ATP binding cassette subfamily A member 9 (ABCA9) in Equus caballus

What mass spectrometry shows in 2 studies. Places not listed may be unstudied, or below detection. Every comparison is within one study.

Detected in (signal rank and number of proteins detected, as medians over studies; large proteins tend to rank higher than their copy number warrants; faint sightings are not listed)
  superficial digital flexor tendon | #2400 of 4600 (1 study)
  common digital extensor tendon | #2500 of 3800 (1 study)
  right atrium | #3200 of 4800 (1 study)